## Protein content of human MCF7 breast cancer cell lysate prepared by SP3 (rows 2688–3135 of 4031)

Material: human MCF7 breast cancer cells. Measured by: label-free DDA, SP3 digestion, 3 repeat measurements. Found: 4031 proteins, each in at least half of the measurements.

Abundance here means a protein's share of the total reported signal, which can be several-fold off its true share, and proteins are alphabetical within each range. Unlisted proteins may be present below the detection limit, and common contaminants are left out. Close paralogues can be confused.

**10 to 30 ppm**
Symbol	Accession	Name
AAR2	Q9Y312	Protein AAR2 homolog
AARS2	Q5JTZ9	Alanine--tRNA ligase, mitochondrial
AASDHPPT	Q9NRN7	L-aminoadipate-semialdehyde dehydrogenase-phosphopantetheinyl transferase
ABCC1	P33527	Multidrug resistance-associated protein 1
ACADS	P16219	Short-chain specific acyl-CoA dehydrogenase, mitochondrial
AGRN	A0A494C0G5	Agrin
AHCTF1	Q8WYP5	Protein ELYS
AK4	P27144	Adenylate kinase 4, mitochondrial
AKAP8L	Q9ULX6	A-kinase anchor protein 8-like
ALDH3A1	P30838	Aldehyde dehydrogenase, dimeric NADP-preferring
ALG13	Q9NP73	UDP-N-acetylglucosamine transferase subunit ALG13
AMIGO2	Q86SJ2	Amphoterin-induced protein 2
ANAPC1	Q9H1A4	Anaphase-promoting complex subunit 1
ANAPC2	Q9UJX6	Anaphase-promoting complex subunit 2
ANAPC5	Q9UJX4	Anaphase-promoting complex subunit 5
ANO10	Q9NW15	Anoctamin-10
ANXA9	O76027	Annexin A9
ARAF	P10398	Serine/threonine-protein kinase A-Raf
ARFIP2	P53365	Arfaptin-2
ARHGAP12	Q8IWW6	Rho GTPase-activating protein 12
ARHGAP17	Q68EM7	Rho GTPase-activating protein 17
ARHGEF7	Q14155	Rho guanine nucleotide exchange factor 7
ARL8A	Q96BM9	ADP-ribosylation factor-like protein 8A
ARPC1A	Q92747	Actin-related protein 2/3 complex subunit 1A
ARRDC1	Q8N5I2	Arrestin domain-containing protein 1
ASAP2	O43150	Arf-GAP with SH3 domain, ANK repeat and PH domain-containing protein 2
ASPSCR1	Q9BZE9	Tether containing UBX domain for GLUT4
ATG5	Q9H1Y0	Autophagy protein 5
ATOX1	O00244	Copper transport protein ATOX1
ATP5ME	P56385	ATP synthase F(0) complex subunit e, mitochondrial
ATP6AP1	Q15904	V-type proton ATPase subunit S1
ATP6V1D	Q9Y5K8	V-type proton ATPase subunit D
ATP9A	O75110	Probable phospholipid-transporting ATPase IIA
ATPAF1	Q5TC12	ATP synthase mitochondrial F1 complex assembly factor 1
ATPAF2	Q8N5M1	ATP synthase mitochondrial F1 complex assembly factor 2
ATXN10	Q9UBB4	Ataxin-10
AVL9	Q8NBF6	Late secretory pathway protein AVL9 homolog
BAIAP2L1	Q9UHR4	BAR/IMD domain-containing adapter protein 2-like 1
BCKDK	O14874	Branched-chain alpha-ketoacid dehydrogenase kinase
BLMH	Q13867	Bleomycin hydrolase
BMI1	P35226	Polycomb complex protein BMI-1
BRAT1	Q6PJG6	Integrator complex assembly factor BRAT1
BRCC3	P46736	Lys-63-specific deubiquitinase BRCC36
BYSL	Q13895	Bystin
C11orf68	Q9H3H3	UPF0696 protein C11orf68
C5orf22	Q49AR2	UPF0489 protein C5orf22
C8orf33	Q9H7E9	UPF0488 protein C8orf33
C8orf82	Q6P1X6	UPF0598 protein C8orf82
CALCOCO2	Q13137	Calcium-binding and coiled-coil domain-containing protein 2
CAPN2	P17655	Calpain-2 catalytic subunit
CASP6	P55212	Caspase-6
CASP7	P55210	Caspase-7
CASP8	Q14790	Caspase-8
CCDC86	Q9H6F5	Coiled-coil domain-containing protein 86
CCDC93	Q567U6	Coiled-coil domain-containing protein 93
CCNK	O75909	Cyclin-K
CCS	O14618	Copper chaperone for superoxide dismutase
CCZ1/CCZ1B	P86791	Vacuolar fusion protein CCZ1 homolog
CD59	P13987	CD59 glycoprotein
CD81	P60033	CD81 antigen
CDC23	Q9UJX2	Cell division cycle protein 23 homolog
CDC27	P30260	Cell division cycle protein 27 homolog
CDC42BPG	Q6DT37	Serine/threonine-protein kinase MRCK gamma
CDCP1	Q9H5V8	CUB domain-containing protein 1
CENPB	P07199	Major centromere autoantigen B
CERT1	Q9Y5P4	Ceramide transfer protein
CFAP20	Q9Y6A4	Cilia- and flagella-associated protein 20
CHAMP1	Q96JM3	Chromosome alignment-maintaining phosphoprotein 1
CHCHD2/CHCHD2P9	Q9Y6H1	Coiled-coil-helix-coiled-coil-helix domain-containing protein 2
CHD1L	Q86WJ1	Chromodomain-helicase-DNA-binding protein 1-like
CHMP2B	Q9UQN3	Charged multivesicular body protein 2b
CHMP4A	Q9BY43	Charged multivesicular body protein 4a
CHRAC1	Q9NRG0	Chromatin accessibility complex protein 1
CHTF18	Q8WVB6	Chromosome transmission fidelity protein 18 homolog
CKS1B	P61024	Cyclin-dependent kinases regulatory subunit 1
CLASP1	Q7Z460	CLIP-associating protein 1
CLNS1A	P54105	Methylosome subunit pICln
CLTB	P09497	Clathrin light chain B
CNNM4	Q6P4Q7	Metal transporter CNNM4
CNOT10	Q9H9A5	CCR4-NOT transcription complex subunit 10
CNOT2	Q9NZN8	CCR4-NOT transcription complex subunit 2
CNPY3	Q9BT09	Protein canopy homolog 3
COBLL1	Q53SF7	Cordon-bleu protein-like 1
COMMD1	Q8N668	COMM domain-containing protein 1
COMMD10	Q9Y6G5	COMM domain-containing protein 10
COMMD2	Q86X83	COMM domain-containing protein 2
COX20	Q5RI15	Cytochrome c oxidase assembly protein COX20, mitochondrial
CPD	O75976	Carboxypeptidase D
CPPED1	Q9BRF8	Serine/threonine-protein phosphatase CPPED1
CREB1	P16220	Cyclic AMP-responsive element-binding protein 1
CREBBP	Q92793	CREB-binding protein
CSTF2	P33240	Cleavage stimulation factor subunit 2
CTSC	P53634	Dipeptidyl peptidase 1
CUL5	Q93034	Cullin-5
CWC27	Q6UX04	Spliceosome-associated protein CWC27 homolog
CYB5A	P00167	Cytochrome b5
DCAF1	Q9Y4B6	DDB1- and CUL4-associated factor 1
DCAF8	Q5TAQ9	DDB1- and CUL4-associated factor 8
DCK	P27707	Deoxycytidine kinase
DCTD	P32321	Deoxycytidylate deaminase
DDX49	Q9Y6V7	Probable ATP-dependent RNA helicase DDX49
DDX50	Q9BQ39	ATP-dependent RNA helicase DDX50
DEPTOR	Q8TB45	DEP domain-containing mTOR-interacting protein
DFFA	O00273	DNA fragmentation factor subunit alpha
DHRS7B	Q6IAN0	Dehydrogenase/reductase SDR family member 7B
DLGAP4	Q9Y2H0	Disks large-associated protein 4
DNAJC19	Q96DA6	Mitochondrial import inner membrane translocase subunit TIM14
DNAJC5	Q9H3Z4	DnaJ homolog subfamily C member 5
DNMBP	Q6XZF7	Dynamin-binding protein
DSG2	Q14126	Desmoglein-2
DYNLT1	P63172	Dynein light chain Tctex-type 1
ECE1	P42892	Endothelin-converting enzyme 1
ECSIT	Q9BQ95	Evolutionarily conserved signaling intermediate in Toll pathway, mitochondrial
EHMT1	Q9H9B1	Histone-lysine N-methyltransferase EHMT1
EHMT2	Q96KQ7	Histone-lysine N-methyltransferase EHMT2
EIF4E2	O60573	Eukaryotic translation initiation factor 4E type 2
ELMO3	Q96BJ8	Engulfment and cell motility protein 3
ELOA	Q14241	Elongin-A
ELP3	Q9H9T3	Elongator complex protein 3
EMC4	Q5J8M3	ER membrane protein complex subunit 4
EMG1	Q92979	Ribosomal RNA small subunit methyltransferase NEP1
ENDOD1	O94919	Endonuclease domain-containing 1 protein
EPHB4	P54760	Ephrin type-B receptor 4
EPS8	Q12929	Epidermal growth factor receptor kinase substrate 8
ERBB3	P21860	Receptor tyrosine-protein kinase erbB-3
ERCC2	P18074	General transcription and DNA repair factor IIH helicase subunit XPD
ERCC3	P19447	General transcription and DNA repair factor IIH helicase/translocase subunit XPB
ERGIC2	Q96RQ1	Endoplasmic reticulum-Golgi intermediate compartment protein 2
ERH	P84090	Enhancer of rudimentary homolog
ESRP2	Q9H6T0	Epithelial splicing regulatory protein 2
EVL	Q9UI08	Ena/VASP-like protein
EXOC8	Q8IYI6	Exocyst complex component 8
EXOSC2	Q13868	Exosome complex component RRP4
EXOSC3	Q9NQT5	Exosome complex component RRP40
EXOSC4	Q9NPD3	Exosome complex component RRP41
EXOSC6	Q5RKV6	Exosome complex component MTR3
EXOSC7	Q15024	Exosome complex component RRP42
EXOSC9	Q06265	Exosome complex component RRP45
FAM120C	Q9NX05	Constitutive coactivator of PPAR-gamma-like protein 2
FAM234A	Q9H0X4	Protein FAM234A
FAM3C	Q92520	Protein FAM3C
FAM91A1	Q658Y4	Protein FAM91A1
FAM98C	Q17RN3	Protein FAM98C
FARP1	Q9Y4F1	FERM, ARHGEF and pleckstrin domain-containing protein 1
FBXL18	Q96ME1	F-box/LRR-repeat protein 18
FCSK	Q8N0W3	L-fucose kinase
FHIP2A	Q5W0V3	FHF complex subunit HOOK interacting protein 2A
FIBP	O43427	Acidic fibroblast growth factor intracellular-binding protein
FN3KRP	Q9HA64	Ketosamine-3-kinase
FNBP1	Q96RU3	Formin-binding protein 1
FNBP1L	Q5T0N5	Formin-binding protein 1-like
FOXA1	P55317	Hepatocyte nuclear factor 3-alpha
FTO	Q9C0B1	Alpha-ketoglutarate-dependent dioxygenase FTO
FXR2	P51116	RNA-binding protein FXR2
GALC	P54803	Galactocerebrosidase
GATAD2B	Q8WXI9	Transcriptional repressor p66-beta
GHITM	Q9H3K2	Growth hormone-inducible transmembrane protein
GNA11	P29992	Guanine nucleotide-binding protein subunit alpha-11
GOSR1	O95249	Golgi SNAP receptor complex member 1
GPKOW	Q92917	G-patch domain and KOW motifs-containing protein
GPR89B/GPR89A	P0CG08	Golgi pH regulator B
H2AC6/H2AC25/H2AC4	Q93077	Histone H2A type 1-C
H6PD	O95479	GDH/6PGL endoplasmic bifunctional protein
HARS2	P49590	Histidine--tRNA ligase, mitochondrial
HBS1L	Q9Y450	HBS1-like protein
HCCS	P53701	Holocytochrome c-type synthase
HEATR1	Q9H583	HEAT repeat-containing protein 1
HEATR5B	Q9P2D3	HEAT repeat-containing protein 5B
HIGD2A	Q9BW72	HIG1 domain family member 2A, mitochondrial
HIKESHI	Q53FT3	Protein Hikeshi
HLTF	Q14527	Helicase-like transcription factor
HS1BP3	Q53T59	HCLS1-binding protein 3
HS2ST1	Q7LGA3	Heparan sulfate 2-O-sulfotransferase 1
HSDL1	Q3SXM5	Inactive hydroxysteroid dehydrogenase-like protein 1
HSF1	Q00613	Heat shock factor protein 1
HTRA2	O43464	Serine protease HTRA2, mitochondrial
IFT25	Q9Y547	Intraflagellar transport protein 25 homolog
IGBP1	P78318	Immunoglobulin-binding protein 1
IGSF1	Q8N6C5	Immunoglobulin superfamily member 1
IKBKG	Q9Y6K9	NF-kappa-B essential modulator
ILK	Q13418	Scaffold protein ILK
INTS14	Q96SY0	Integrator complex subunit 14
INTS4	Q96HW7	Integrator complex subunit 4
INTS5	Q6P9B9	Integrator complex subunit 5
IPO11	Q9UI26	Importin-11
IRF2BP1	Q8IU81	Interferon regulatory factor 2-binding protein 1
IRF2BP2	Q7Z5L9	Interferon regulatory factor 2-binding protein 2
ISY1	Q9ULR0	Pre-mRNA-splicing factor ISY1 homolog
JAGN1	Q8N5M9	Protein jagunal homolog 1
KAT7	O95251	Histone acetyltransferase KAT7
KIAA2013	Q8IYS2	Uncharacterized protein KIAA2013
KIF13A	Q9H1H9	Kinesin-like protein KIF13A
KIF15	Q9NS87	Kinesin-like protein KIF15
KLC4	Q9NSK0	Kinesin light chain 4
KLHDC4	Q8TBB5	Kelch domain-containing protein 4
KNTC1	P50748	Kinetochore-associated protein 1
KRR1	Q13601	KRR1 small subunit processome component homolog
LAMTOR4	Q0VGL1	Ragulator complex protein LAMTOR4
LEMD3	Q9Y2U8	Inner nuclear membrane protein Man1
LGALS3BP	Q08380	Galectin-3-binding protein
LLGL1	Q15334	Lethal(2) giant larvae protein homolog 1
LRRC1	Q9BTT6	Leucine-rich repeat-containing protein 1
LRRC40	Q9H9A6	Leucine-rich repeat-containing protein 40
LRRFIP2	Q9Y608	Leucine-rich repeat flightless-interacting protein 2
LSM12	Q3MHD2	Protein LSM12
LSM6	P62312	U6 snRNA-associated Sm-like protein LSm6
MAD1L1	Q9Y6D9	Mitotic spindle assembly checkpoint protein MAD1
MADD	Q8WXG6	MAP kinase-activating death domain protein
MAN1A2	O60476	Mannosyl-oligosaccharide 1,2-alpha-mannosidase IB
MAP1S	Q66K74	Microtubule-associated protein 1S
MAP2K4	P45985	Dual specificity mitogen-activated protein kinase kinase 4
MAX	P61244	Protein max
MAZ	P56270	Myc-associated zinc finger protein
MCMBP	Q9BTE3	Mini-chromosome maintenance complex-binding protein
MDN1	Q9NU22	Midasin
MED14	O60244	Mediator of RNA polymerase II transcription subunit 14
MED23	Q9ULK4	Mediator of RNA polymerase II transcription subunit 23
MED24	O75448	Mediator of RNA polymerase II transcription subunit 24
METTL16	Q86W50	RNA N(6)-adenosine-methyltransferase METTL16
METTL26	Q96S19	Methyltransferase-like 26
MFAP1	P55081	Microfibrillar-associated protein 1
MGLL	Q99685	Monoglyceride lipase
MGST3	O14880	Glutathione S-transferase 3, mitochondrial
MICOS13	Q5XKP0	MICOS complex subunit MIC13
MIPEP	Q99797	Mitochondrial intermediate peptidase
MISP	Q8IVT2	Mitotic interactor and substrate of PLK1
MLLT1	Q03111	Protein ENL
MMTAG2	Q9BU76	Multiple myeloma tumor-associated protein 2
MORC2	Q9Y6X9	ATPase MORC2
MRPL1	Q9BYD6	Large ribosomal subunit protein uL1m
MRPL13	Q9BYD1	Large ribosomal subunit protein uL13m
MRPL14	Q6P1L8	Large ribosomal subunit protein uL14m
MRPL17	Q9NRX2	Large ribosomal subunit protein bL17m
MRPL2	Q5T653	Large ribosomal subunit protein uL2m
MRPL21	Q7Z2W9	Large ribosomal subunit protein bL21m
MRPL24	Q96A35	Large ribosomal subunit protein uL24m
MRPL40	Q9NQ50	Large ribosomal subunit protein mL40
MRPL43	Q8N983	Large ribosomal subunit protein mL43
MRPL47	Q9HD33	Large ribosomal subunit protein uL29m
MRPL48	Q96GC5	Large ribosomal subunit protein mL48
MRPL54	Q6P161	Large ribosomal subunit protein mL54
MRPL55	Q7Z7F7	Large ribosomal subunit protein mL55
MRPS21	P82921	Small ribosomal subunit protein bS21m
MRPS26	Q9BYN8	Small ribosomal subunit protein mS26
MTA3	Q9BTC8	Metastasis-associated protein MTA3
MTCH1	Q9NZJ7	Mitochondrial carrier homolog 1
MTMR14	Q8NCE2	Phosphatidylinositol-3,5-bisphosphate 3-phosphatase MTMR14
MTX2	O75431	Metaxin-2
MUC5AC	P98088	Mucin-5AC
MYO18A	Q92614	Unconventional myosin-XVIIIa
MYO1E	Q12965	Unconventional myosin-Ie
NACC1	Q96RE7	Nucleus accumbens-associated protein 1
NAGA	P17050	Alpha-N-acetylgalactosaminidase
NAXD	Q8IW45	ATP-dependent (S)-NAD(P)H-hydrate dehydratase
NBEAL2	Q6ZNJ1	Neurobeachin-like protein 2
NCAPH	Q15003	Condensin complex subunit 2
NCK1	P16333	SH2/SH3 adapter protein NCK1
NDUFA11	Q86Y39	NADH dehydrogenase [ubiquinone] 1 alpha subcomplex subunit 11
NDUFA7	O95182	NADH dehydrogenase [ubiquinone] 1 alpha subcomplex subunit 7
NDUFAF2	Q8N183	NADH dehydrogenase [ubiquinone] 1 alpha subcomplex assembly factor 2
NDUFB5	O43674	NADH dehydrogenase [ubiquinone] 1 beta subcomplex subunit 5, mitochondrial
NDUFB6	O95139	NADH dehydrogenase [ubiquinone] 1 beta subcomplex subunit 6
NDUFS4	O43181	NADH dehydrogenase [ubiquinone] iron-sulfur protein 4, mitochondrial
NEBL	O76041	Nebulette
NECAP1	Q8NC96	Adaptin ear-binding coat-associated protein 1
NECAP2	Q9NVZ3	Adaptin ear-binding coat-associated protein 2
NELFE	P18615	Negative elongation factor E
NFATC2IP	Q8NCF5	NFATC2-interacting protein
NIPBL	Q6KC79	Nipped-B-like protein
NIPSNAP2	O75323	Protein NipSnap homolog 2
NMNAT1	Q9HAN9	Nicotinamide/nicotinic acid mononucleotide adenylyltransferase 1
NOS1AP	O75052	Carboxyl-terminal PDZ ligand of neuronal nitric oxide synthase protein
NSUN5	Q96P11	28S rRNA (cytosine-C(5))-methyltransferase
NTPCR	Q9BSD7	Cancer-related nucleoside-triphosphatase
NUDT16	Q96DE0	U8 snoRNA-decapping enzyme
NUMB	P49757	Protein numb homolog
NUP188	Q5SRE5	Nucleoporin NUP188
OARD1	Q9Y530	ADP-ribose glycohydrolase OARD1
OCLN	Q16625	Occludin
ORC2	Q13416	Origin recognition complex subunit 2
ORC3	Q9UBD5	Origin recognition complex subunit 3
OSGEP	Q9NPF4	tRNA N6-adenosine threonylcarbamoyltransferase
OTUD6B	Q8N6M0	Deubiquitinase OTUD6B
OTULIN	Q96BN8	Ubiquitin thioesterase otulin
OVCA2	Q8WZ82	Esterase OVCA2
PAAF1	Q9BRP4	Proteasomal ATPase-associated factor 1
PARVA	Q9NVD7	Alpha-parvin
PCCB	P05166	Propionyl-CoA carboxylase beta chain, mitochondrial
PCP4	P48539	Calmodulin regulator protein PCP4
PDCL	Q13371	Phosducin-like protein
PDE12	Q6L8Q7	2',5'-phosphodiesterase 12
PDPR	Q8NCN5	Pyruvate dehydrogenase phosphatase regulatory subunit, mitochondrial
PDZD11	Q5EBL8	PDZ domain-containing protein 11
PEX14	O75381	Peroxisomal membrane protein PEX14
PHC3	Q8NDX5	Polyhomeotic-like protein 3
PHF14	O94880	PHD finger protein 14
PIEZO1	Q92508	Piezo-type mechanosensitive ion channel component 1
PIH1D1	Q9NWS0	PIH1 domain-containing protein 1
PITHD1	Q9GZP4	PITH domain-containing protein 1
PKN1	Q16512	Serine/threonine-protein kinase N1
PLBD2	Q8NHP8	Putative phospholipase B-like 2
PLXDC2	Q6UX71	Plexin domain-containing protein 2
PML	P29590	Protein PML
PODXL	O00592	Podocalyxin
POLR2C	P19387	DNA-directed RNA polymerase II subunit RPB3
PPIG	Q13427	Peptidyl-prolyl cis-trans isomerase G
PPP1CC	P36873	Serine/threonine-protein phosphatase PP1-gamma catalytic subunit
PPP1R11	O60927	E3 ubiquitin-protein ligase PPP1R11
PPP1R3D	O95685	Protein phosphatase 1 regulatory subunit 3D
PPP2R5A	Q15172	Serine/threonine-protein phosphatase 2A 56 kDa regulatory subunit alpha isoform
PPP4C	P60510	Serine/threonine-protein phosphatase 4 catalytic subunit
PPP4R1	Q8TF05	Serine/threonine-protein phosphatase 4 regulatory subunit 1
PPWD1	Q96BP3	Peptidylprolyl isomerase domain and WD repeat-containing protein 1
PRCC	Q92733	Proline-rich protein PRCC
PRKAB1	Q9Y478	5'-AMP-activated protein kinase subunit beta-1
PRKD2	Q9BZL6	Serine/threonine-protein kinase D2
PRORP	O15091	Mitochondrial ribonuclease P catalytic subunit
PRPF38A	Q8NAV1	Pre-mRNA-splicing factor 38A
PRPF39	Q86UA1	Pre-mRNA-processing factor 39
PUDP	Q08623	Pseudouridine-5'-phosphatase
PUM1	Q14671	Pumilio homolog 1
PYROXD2	Q8N2H3	Pyridine nucleotide-disulfide oxidoreductase domain-containing protein 2
RAB11FIP1	Q6WKZ4	Rab11 family-interacting protein 1
RAB27B	O00194	Ras-related protein Rab-27B
RAD23A	P54725	UV excision repair protein RAD23 homolog A
RANBP3	Q9H6Z4	Ran-binding protein 3
RASA1	P20936	Ras GTPase-activating protein 1
RBM27	Q9P2N5	RNA-binding protein 27
RBX1	P62877	E3 ubiquitin-protein ligase RBX1
REEP4	Q9H6H4	Receptor expression-enhancing protein 4
REPS1	Q96D71	RalBP1-associated Eps domain-containing protein 1
RETREG3	Q86VR2	Reticulophagy regulator 3
RFC1	P35251	Replication factor C subunit 1
RFX1	P22670	MHC class II regulatory factor RFX1
RIF1	Q5UIP0	Telomere-associated protein RIF1
RIOX1	Q9H6W3	Ribosomal oxygenase 1
RIPK1	Q13546	Receptor-interacting serine/threonine-protein kinase 1
RNMT	O43148	mRNA cap guanine-N(7) methyltransferase
RPRD1A	Q96P16	Regulation of nuclear pre-mRNA domain-containing protein 1A
RPS6KA1	Q15418	Ribosomal protein S6 kinase alpha-1
RRAGC/RRAGD	Q9HB90	Ras-related GTP-binding protein C
RRM2B	Q7LG56	Ribonucleoside-diphosphate reductase subunit M2 B
RSF1	Q96T23	Remodeling and spacing factor 1
RSU1	Q15404	Ras suppressor protein 1
RTF1	Q92541	RNA polymerase-associated protein RTF1 homolog
SCIN	Q9Y6U3	Scinderin
SCRN3	Q0VDG4	Secernin-3
SDC1	P18827	Syndecan-1
SDF2	Q99470	Stromal cell-derived factor 2
SDF2L1	Q9HCN8	Stromal cell-derived factor 2-like protein 1
SDF4	Q9BRK5	45 kDa calcium-binding protein
SEC24B	O95487	Protein transport protein Sec24B
SEMA4C	Q9C0C4	Semaphorin-4C
SEPTIN5	Q99719	Septin-5
SGSH	P51688	N-sulphoglucosamine sulphohydrolase
SH3GLB1	Q9Y371	Endophilin-B1
SHC1	P29353	SHC-transforming protein 1
SKIC3	Q6PGP7	Superkiller complex protein 3
SKP1	P63208	S-phase kinase-associated protein 1
SLC27A2	O14975	Long-chain fatty acid transport protein 2
SLC35B2	Q8TB61	Adenosine 3'-phospho 5'-phosphosulfate transporter 1
SLC39A6	Q13433	Zinc transporter ZIP6
SLC7A2	P52569	Cationic amino acid transporter 2
SMAD3	P84022	Mothers against decapentaplegic homolog 3
SMARCA2	P51531	SWI/SNF-related matrix-associated actin-dependent regulator of chromatin subfamily A member 2
SMPD4	Q9NXE4	Sphingomyelin phosphodiesterase 4
SNF8	Q96H20	Vacuolar-sorting protein SNF8
SNRNP27	Q8WVK2	U4/U6.U5 small nuclear ribonucleoprotein 27 kDa protein
SNX17	Q15036	Sorting nexin-17
SOD1	P00441	Superoxide dismutase [Cu-Zn]
SPAG7	O75391	Sperm-associated antigen 7
SPIN1	Q9Y657	Spindlin-1
SPINT1	O43278	Kunitz-type protease inhibitor 1
SRGAP2	O75044	SLIT-ROBO Rho GTPase-activating protein 2
SRI	P30626	Sorcin
SRP19	P09132	Signal recognition particle 19 kDa protein
SRR	Q9GZT4	Serine racemase
SSR1	P43307	Translocon-associated protein subunit alpha
ST14	Q9Y5Y6	Suppressor of tumorigenicity 14 protein
STAP2	Q9UGK3	Signal-transducing adaptor protein 2
STAU2	Q9NUL3	Double-stranded RNA-binding protein Staufen homolog 2
STK10	O94804	Serine/threonine-protein kinase 10
STRIP1	Q5VSL9	Striatin-interacting protein 1
STX5	Q13190	Syntaxin-5
STX6	O43752	Syntaxin-6
SUMO1/SUMO1P1	P63165	Small ubiquitin-related modifier 1
SUMO3	P55854	Small ubiquitin-related modifier 3
SZRD1	Q7Z422	SUZ RNA-binding domain-containing
TAF6	P49848	Transcription initiation factor TFIID subunit 6
TAF7	Q15545	Transcription initiation factor TFIID subunit 7
TAF9B/TAF9	Q9HBM6	Transcription initiation factor TFIID subunit 9B
TBC1D10B	Q4KMP7	TBC1 domain family member 10B
TBC1D5	Q92609	TBC1 domain family member 5
TBC1D9	Q6ZT07	TBC1 domain family member 9
TBL3	Q12788	Transducin beta-like protein 3
TBX2	Q13207	T-box transcription factor TBX2
TFAP2C	Q92754	Transcription factor AP-2 gamma
TIMELESS	Q9UNS1	Protein timeless homolog
TIMM23	O14925	Mitochondrial import inner membrane translocase subunit Tim23
TLE1/TLE4	Q04724	Transducin-like enhancer protein 1
TM7SF2	O76062	Delta(14)-sterol reductase TM7SF2
TMA16	Q96EY4	Translation machinery-associated protein 16
TMEM126A	Q9H061	Transmembrane protein 126A
TMEM165	Q9HC07	Putative divalent cation/proton antiporter TMEM165
TMTC3	Q6ZXV5	Protein O-mannosyl-transferase TMTC3
TMX4	Q9H1E5	Thioredoxin-related transmembrane protein 4
TP53I11	E9PIK4	Tumor protein p53-inducible protein 11
TP53I3	Q53FA7	Quinone oxidoreductase PIG3
TP53RK	Q96S44	EKC/KEOPS complex subunit TP53RK
TRAF2	Q12933	TNF receptor-associated factor 2
TRAM1	Q15629	Translocating chain-associated membrane protein 1
TRIM24	O15164	Transcription intermediary factor 1-alpha
TRIM26	Q12899	Tripartite motif-containing protein 26
TSEN34	Q9BSV6	tRNA-splicing endonuclease subunit Sen34
TSPAN15	O95858	Tetraspanin-15
TVP23C/TVP23B	Q96ET8	Golgi apparatus membrane protein TVP23 homolog C
UBE2H	P62256	Ubiquitin-conjugating enzyme E2 H
UBQLN1	Q9UMX0	Ubiquilin-1
UBQLN2	Q9UHD9	Ubiquilin-2
UCHL3	P15374	Ubiquitin carboxyl-terminal hydrolase isozyme L3
UFC1	Q9Y3C8	Ubiquitin-fold modifier-conjugating enzyme 1
USP13	Q92995	Ubiquitin carboxyl-terminal hydrolase 13
USP30	Q70CQ3	Ubiquitin carboxyl-terminal hydrolase 30
USP4	Q13107	Ubiquitin carboxyl-terminal hydrolase 4
USP47	Q96K76	Ubiquitin carboxyl-terminal hydrolase 47
USP48	Q86UV5	Ubiquitin carboxyl-terminal hydrolase 48
VAMP7	P51809	Vesicle-associated membrane protein 7
VEZF1	Q14119	Vascular endothelial zinc finger 1
VIRMA	Q69YN4	Protein virilizer homolog
VPS33A	Q96AX1	Vacuolar protein sorting-associated protein 33A
VPS39	Q96JC1	Vam6/Vps39-like protein
VPS50	Q96JG6	Syndetin
VPS51	Q9UID3	Vacuolar protein sorting-associated protein 51 homolog
VPS52	Q8N1B4	Vacuolar protein sorting-associated protein 52 homolog
VTI1B	Q9UEU0	Vesicle transport through interaction with t-SNAREs homolog 1B
WAPL	Q7Z5K2	Wings apart-like protein homolog
WDFY1	Q8IWB7	WD repeat and FYVE domain-containing protein 1
WDR12	Q9GZL7	Ribosome biogenesis protein WDR12
WDR37	Q9Y2I8	WD repeat-containing protein 37
WDR45B	Q5MNZ6	WD repeat domain phosphoinositide-interacting protein 3
WRNIP1	Q96S55	ATPase WRNIP1
XRCC4	Q13426	DNA repair protein XRCC4
YTHDC1	Q96MU7	YTH domain-containing protein 1
ZCCHC8	Q6NZY4	Zinc finger CCHC domain-containing protein 8
ZMYM2	Q9UBW7	Zinc finger MYM-type protein 2
ZNF579	Q8NAF0	Zinc finger protein 579
ZNF687	Q8N1G0	Zinc finger protein 687
ZNG1A/ZNG1B/ZNG1E/…	Q9BRT8	Zinc-regulated GTPase metalloprotein activator 1A